**SMOC2 SPARC related modular calcium binding 2, Equus caballus [A0A9L0SNT1]**

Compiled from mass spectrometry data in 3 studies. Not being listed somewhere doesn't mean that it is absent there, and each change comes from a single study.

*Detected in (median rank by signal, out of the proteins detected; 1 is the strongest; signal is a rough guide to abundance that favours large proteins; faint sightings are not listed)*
articular cartilage  #1200 of 3000 (1 study)
common digital extensor tendon  #1800 of 3800 (1 study)
endometrium  #1400 of 2000 (1 study)

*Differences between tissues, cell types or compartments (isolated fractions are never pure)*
Equus caballus | deep digital flexor tendon vs common digital extensor tendon | 1.9× lower (n=19)
Equus caballus | superficial digital flexor tendon vs common digital extensor tendon | 3.2× lower (n=19)